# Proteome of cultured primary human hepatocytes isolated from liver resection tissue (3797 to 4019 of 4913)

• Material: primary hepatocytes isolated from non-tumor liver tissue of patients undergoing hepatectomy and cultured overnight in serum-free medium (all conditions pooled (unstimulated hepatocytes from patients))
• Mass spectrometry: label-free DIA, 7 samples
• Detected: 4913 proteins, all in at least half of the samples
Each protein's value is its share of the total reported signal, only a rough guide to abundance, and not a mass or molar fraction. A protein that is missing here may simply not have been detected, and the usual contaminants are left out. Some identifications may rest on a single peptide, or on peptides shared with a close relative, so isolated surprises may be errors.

• FDX2, Ferredoxin-2, mitochondrial  5.7 ppm
• TLR3, Toll-like receptor 3  5.7 ppm
• OMA1, Metalloendopeptidase OMA1, mitochondrial  5.7 ppm
• FES, Tyrosine-protein kinase Fes/Fps  5.7 ppm
• RNF181, E3 ubiquitin-protein ligase RNF181  5.7 ppm
• CUL4B, Cullin-4B  5.7 ppm
• PIK3R1, Phosphatidylinositol 3-kinase regulatory subunit alpha  5.7 ppm
• TRIR, Telomerase RNA component interacting RNase  5.7 ppm
• VARS2, Valine--tRNA ligase, mitochondrial  5.7 ppm
• ITIH3, Inter-alpha-trypsin inhibitor heavy chain H3  5.7 ppm
• PPP1R13L, RelA-associated inhibitor  5.6 ppm
• GLT8D1, Glycosyltransferase 8 domain-containing protein 1  5.6 ppm
• MAN2B2, Epididymis-specific alpha-mannosidase  5.6 ppm
• SNAP23, Synaptosomal-associated protein 23  5.6 ppm
• VPS13A, Intermembrane lipid transfer protein VPS13A  5.6 ppm
• GPR108, Protein GPR108  5.6 ppm
• FTSJ3, pre-rRNA 2'-O-ribose RNA methyltransferase FTSJ3  5.6 ppm
• EDC4, Enhancer of mRNA-decapping protein 4  5.6 ppm
• GOLT1A, Vesicle transport protein GOT1A  5.6 ppm
• TRMT61B, tRNA (adenine(58)-N(1))-methyltransferase, mitochondrial  5.6 ppm
• POLR2C, DNA-directed RNA polymerase II subunit RPB3  5.6 ppm
• CAMSAP3, Calmodulin-regulated spectrin-associated protein 3  5.6 ppm
• THUMPD3, tRNA (guanine(6)-N(2))-methyltransferase THUMP3  5.6 ppm
• ANKRD28, Serine/threonine-protein phosphatase 6 regulatory ankyrin repeat subunit A  5.5 ppm
• NOL6, Nucleolar protein 6  5.5 ppm
• RWDD1, RWD domain-containing protein 1  5.5 ppm
• QPCTL, Glutaminyl-peptide cyclotransferase-like protein  5.5 ppm
• SLC1A1, Excitatory amino acid transporter 3  5.5 ppm
• G6PD, Glucose-6-phosphate 1-dehydrogenase  5.5 ppm
• BPNT2, Golgi-resident adenosine 3',5'-bisphosphate 3'-phosphatase  5.5 ppm
• RAC2, Ras-related C3 botulinum toxin substrate 2  5.5 ppm
• LIMS2, LIM and senescent cell antigen-like-containing domain protein 2  5.5 ppm
• CDK2, Cyclin-dependent kinase 2  5.5 ppm
• DLGAP4, Disks large-associated protein 4  5.5 ppm
• TNPO3, Transportin-3  5.5 ppm
• GIT2, ARF GTPase-activating protein GIT2  5.5 ppm
• TMEM87A, Transmembrane protein 87A  5.5 ppm
• DDX27, Probable ATP-dependent RNA helicase DDX27  5.5 ppm
• SLC35E1, Solute carrier family 35 member E1  5.5 ppm
• IFIT5, Interferon-induced protein with tetratricopeptide repeats 5  5.5 ppm
• DAGLB, Diacylglycerol lipase-beta  5.5 ppm
• MRPL3, Large ribosomal subunit protein uL3m  5.5 ppm
• RCC1L, RCC1-like G exchanging factor-like protein  5.5 ppm
• HSPBP1, Hsp70-binding protein 1  5.5 ppm
• DHRS11, Dehydrogenase/reductase SDR family member 11  5.5 ppm
• INTS3, Integrator complex subunit 3  5.4 ppm
• TBC1D23, TBC1 domain family member 23  5.4 ppm
• MRPL51, Large ribosomal subunit protein mL51  5.4 ppm
• TDRKH, Tudor and KH domain-containing protein  5.4 ppm
• FERMT3, Fermitin family homolog 3  5.4 ppm
• CNOT9, CCR4-NOT transcription complex subunit 9  5.4 ppm
• CEMIP2, Cell surface hyaluronidase CEMIP2  5.4 ppm
• WDR81, WD repeat-containing protein 81  5.4 ppm
• ATG5, Autophagy protein 5  5.4 ppm
• HABP4, Intracellular hyaluronan-binding protein 4  5.4 ppm
• ABCG8, ATP-binding cassette sub-family G member 8  5.4 ppm
• DCTN5, Dynactin subunit 5  5.4 ppm
• GOLGA5, Golgin subfamily A member 5  5.4 ppm
• STAP2, Signal-transducing adaptor protein 2  5.4 ppm
• CCNY, Cyclin-Y  5.4 ppm
• RAB4B, Ras-related protein Rab-4B  5.4 ppm
• PRRC2C, Protein PRRC2C  5.4 ppm
• PIGBOS1, Protein PIGBOS1  5.4 ppm
• NUP98, Nuclear pore complex protein Nup98-Nup96  5.4 ppm
• MRPL14, Large ribosomal subunit protein uL14m  5.4 ppm
• DMTN, Dematin  5.4 ppm
• EPS15L1, Epidermal growth factor receptor substrate 15-like 1  5.4 ppm
• CNNM3, Metal transporter CNNM3  5.4 ppm
• STMN1, Stathmin  5.3 ppm
• CDC42EP1, Cdc42 effector protein 1  5.3 ppm
• BYSL, Bystin  5.3 ppm
• FRG1, Protein FRG1  5.3 ppm
• C15orf39, Uncharacterized protein C15orf39  5.3 ppm
• CC2D1A, Coiled-coil and C2 domain-containing protein 1A  5.3 ppm
• TRIM47, E3 ubiquitin-protein ligase TRIM47  5.3 ppm
• JUN, Transcription factor Jun  5.3 ppm
• LIAS, Lipoyl synthase, mitochondrial  5.3 ppm
• MRPS14, Small ribosomal subunit protein uS14m  5.3 ppm
• TMEM222, Transmembrane protein 222  5.3 ppm
• TMEM167A, Protein kish-A  5.3 ppm
• CD68, Macrosialin  5.2 ppm
• CWC15, Spliceosome-associated protein CWC15 homolog  5.2 ppm
• ITCH, E3 ubiquitin-protein ligase Itchy homolog  5.2 ppm
• CFDP1, Craniofacial development protein 1  5.2 ppm
• ITPK1, Inositol-tetrakisphosphate 1-kinase  5.2 ppm
• UBE2O, (E3-independent) E2 ubiquitin-conjugating enzyme  5.2 ppm
• POFUT2, GDP-fucose protein O-fucosyltransferase 2  5.2 ppm
• NUDCD1, NudC domain-containing protein 1  5.2 ppm
• PTPN6, Tyrosine-protein phosphatase non-receptor type 6  5.2 ppm
• COA4, Cytochrome c oxidase assembly factor 4 homolog, mitochondrial  5.2 ppm
• IRAK4, Interleukin-1 receptor-associated kinase 4  5.2 ppm
• GPC1, Glypican-1  5.2 ppm
• JPT1, Jupiter microtubule associated homolog 1  5.2 ppm
• TMEM106B, Transmembrane protein 106B  5.2 ppm
• RPF2, Ribosome production factor 2 homolog  5.1 ppm
• SLC7A2, Cationic amino acid transporter 2  5.1 ppm
• SUPT6H, Transcription elongation factor SPT6  5.1 ppm
• TTPAL, Alpha-tocopherol transfer protein-like  5.1 ppm
• EXOC3, Exocyst complex component 3  5.1 ppm
• GXYLT1, Glucoside xylosyltransferase 1  5.1 ppm
• TTC19, Tetratricopeptide repeat protein 19, mitochondrial  5.1 ppm
• MYO7A, Unconventional myosin-VIIa  5.1 ppm
• SVIL, Supervillin  5.1 ppm
• SCYL2, SCY1-like protein 2  5.1 ppm
• YTHDF2, YTH domain-containing family protein 2  5.1 ppm
• ALG11, GDP-Man:Man(3)GlcNAc(2)-PP-Dol alpha-1,2-mannosyltransferase  5.1 ppm
• ATG4B, Cysteine protease ATG4B  5.1 ppm
• CAPN7, Calpain-7  5.1 ppm
• METTL1, tRNA (guanine-N(7)-)-methyltransferase  5.1 ppm
• CD163, Scavenger receptor cysteine-rich type 1 protein M130  5 ppm
• TAGLN, Transgelin  5 ppm
• MFAP1, Microfibrillar-associated protein 1  5 ppm
• TMEM30A, Cell cycle control protein 50A  5 ppm
• KIF21A, Kinesin-like protein KIF21A  5 ppm
• C6, Complement component C6  5 ppm
• OARD1, ADP-ribose glycohydrolase OARD1  5 ppm
• AKAP13, A-kinase anchor protein 13  5 ppm
• MPZL1, Myelin protein zero-like protein 1  5 ppm
• MEAK7, MTOR-associated protein MEAK7  5 ppm
• RXRA, Retinoic acid receptor RXR-alpha  5 ppm
• PDCD11, Protein RRP5 homolog  5 ppm
• GLS, Glutaminase kidney isoform, mitochondrial  5 ppm
• SART1, U4/U6.U5 tri-snRNP-associated protein 1  5 ppm
• BET1, BET1 homolog  5 ppm
• ZZEF1, Zinc finger ZZ-type and EF-hand domain-containing protein 1  5 ppm
• NUP155, Nuclear pore complex protein Nup155  5 ppm
• TIGAR, Fructose-2,6-bisphosphatase TIGAR  5 ppm
• KANK2, KN motif and ankyrin repeat domain-containing protein 2  5 ppm
• FAM169A, Soluble lamin-associated protein of 75 kDa  4.9 ppm
• EPX, Eosinophil peroxidase  4.9 ppm
• GFM2, Ribosome-releasing factor 2, mitochondrial  4.9 ppm
• PXN, Paxillin  4.9 ppm
• PPME1, Protein phosphatase methylesterase 1  4.9 ppm
• HK3, Hexokinase-3  4.9 ppm
• DDX19B, ATP-dependent RNA helicase DDX19B  4.9 ppm
• CYBC1, Cytochrome b-245 chaperone 1  4.9 ppm
• WASHC4, WASH complex subunit 4  4.9 ppm
• RRP8, Ribosomal RNA-processing protein 8  4.9 ppm
• MPG, DNA-3-methyladenine glycosylase  4.9 ppm
• ELOA, Elongin-A  4.9 ppm
• UPF2, Regulator of nonsense transcripts 2  4.9 ppm
• LARP1B, La-related protein 1B  4.9 ppm
• LUC7L, Putative RNA-binding protein Luc7-like 1  4.9 ppm
• NUP62, Nuclear pore glycoprotein p62  4.9 ppm
• SCAF11, Protein SCAF11  4.9 ppm
• PLEKHA7, Pleckstrin homology domain-containing family A member 7  4.9 ppm
• NELFE, Negative elongation factor E  4.9 ppm
• COL6A2, Collagen alpha-2(VI) chain  4.9 ppm
• CNOT7, CCR4-NOT transcription complex subunit 7  4.9 ppm
• APIP, Methylthioribulose-1-phosphate dehydratase  4.9 ppm
• EXOG, Nuclease EXOG, mitochondrial  4.9 ppm
• WDR26, WD repeat-containing protein 26  4.8 ppm
• F8A1, 40-kDa huntingtin-associated protein  4.8 ppm
• TRMT2A, tRNA (uracil-5-)-methyltransferase homolog A  4.8 ppm
• TMEM143, Transmembrane protein 143  4.8 ppm
• NOP10, H/ACA ribonucleoprotein complex subunit 3  4.8 ppm
• PPIC, Peptidyl-prolyl cis-trans isomerase C  4.8 ppm
• PTPRC, Receptor-type tyrosine-protein phosphatase C  4.8 ppm
• LAMB2, Laminin subunit beta-2  4.8 ppm
• SPTBN2, Spectrin beta chain, non-erythrocytic 2  4.8 ppm
• GPAT4, Glycerol-3-phosphate acyltransferase 4  4.8 ppm
• CD59, CD59 glycoprotein  4.8 ppm
• PATL1, Protein PAT1 homolog 1  4.8 ppm
• PPP1R8, Nuclear inhibitor of protein phosphatase 1  4.8 ppm
• NUDT2, Bis(5'-nucleosyl)-tetraphosphatase [asymmetrical]  4.8 ppm
• SRPK1, SRSF protein kinase 1  4.7 ppm
• AFG1L, AFG1-like ATPase  4.7 ppm
• SLC44A1, Choline transporter-like protein 1  4.7 ppm
• SLC66A2, Solute carrier family 66 member 2  4.7 ppm
• SGPP1, Sphingosine-1-phosphate phosphatase 1  4.7 ppm
• DST, Dystonin  4.7 ppm
• TRIP11, Thyroid receptor-interacting protein 11  4.7 ppm
• SERINC1, Serine incorporator 1  4.7 ppm
• AFP, Alpha-fetoprotein  4.7 ppm
• USP39, Ubiquitin carboxyl-terminal hydrolase 39  4.7 ppm
• CD44, CD44 antigen  4.7 ppm
• OGFOD1, Prolyl 3-hydroxylase OGFOD1  4.7 ppm
• STK26, Serine/threonine-protein kinase 26  4.7 ppm
• GDAP2, Ganglioside-induced differentiation-associated protein 2  4.7 ppm
• CD9, CD9 antigen  4.7 ppm
• EBNA1BP2, Probable rRNA-processing protein EBP2  4.7 ppm
• RABEP1, Rab GTPase-binding effector protein 1  4.7 ppm
• THNSL2, Threonine synthase-like 2  4.7 ppm
• STX10, Syntaxin-10  4.7 ppm
• PHAX, Phosphorylated adapter RNA export protein  4.7 ppm
• NAPEPLD, N-acyl-phosphatidylethanolamine-hydrolyzing phospholipase D  4.7 ppm
• SH3GLB2, Endophilin-B2  4.7 ppm
• COPG2, Coatomer subunit gamma-2  4.6 ppm
• ATRN, Attractin  4.6 ppm
• METTL13, eEF1A lysine and N-terminal methyltransferase  4.6 ppm
• SLC30A7, Zinc transporter 7  4.6 ppm
• TNFAIP2, Tumor necrosis factor alpha-induced protein 2  4.6 ppm
• FAT1, Protocadherin Fat 1  4.6 ppm
• PRODH, Proline dehydrogenase 1, mitochondrial  4.6 ppm
• EI24, Etoposide-induced protein 2.4 homolog  4.6 ppm
• USP8, Ubiquitin carboxyl-terminal hydrolase 8  4.6 ppm
• NEDD4, E3 ubiquitin-protein ligase NEDD4  4.6 ppm
• MYBBP1A, Myb-binding protein 1A  4.6 ppm
• KIFBP, KIF-binding protein  4.6 ppm
• ATP2C1, Calcium-transporting ATPase type 2C member 1  4.6 ppm
• ASPA, Aspartoacylase  4.6 ppm
• PTDSS2, Phosphatidylserine synthase 2  4.6 ppm
• NPEPL1, Probable aminopeptidase NPEPL1  4.6 ppm
• PTEN, Phosphatidylinositol 3,4,5-trisphosphate 3-phosphatase and dual-specificity protein phosphatase PTEN  4.6 ppm
• CSTF1, Cleavage stimulation factor subunit 1  4.6 ppm
• OVCA2, Esterase OVCA2  4.5 ppm
• FAM234A, Protein FAM234A  4.5 ppm
• COBL, Protein cordon-bleu  4.5 ppm
• RNF14, E3 ubiquitin-protein ligase RNF14  4.5 ppm
• ZNRF2, E3 ubiquitin-protein ligase ZNRF2  4.5 ppm
• TPRG1L, Tumor protein p63-regulated gene 1-like protein  4.5 ppm
• NCOA5, Nuclear receptor coactivator 5  4.5 ppm
• UBAP2, Ubiquitin-associated protein 2  4.5 ppm
• ARRB1, Beta-arrestin-1  4.5 ppm
• LIMS1, LIM and senescent cell antigen-like-containing domain protein 1  4.5 ppm
• PUM1, Pumilio homolog 1  4.5 ppm
• NDUFAF8, NADH dehydrogenase [ubiquinone] 1 alpha subcomplex assembly factor 8  4.5 ppm
• TBC1D2B, TBC1 domain family member 2B  4.5 ppm
• MRPS25, Small ribosomal subunit protein mS25  4.5 ppm
• PGLYRP2, N-acetylmuramoyl-L-alanine amidase  4.5 ppm
• TCF25, Ribosome quality control complex subunit TCF25  4.4 ppm
• MARCKSL1, MARCKS-related protein  4.4 ppm
• BMP2K, BMP-2-inducible protein kinase  4.4 ppm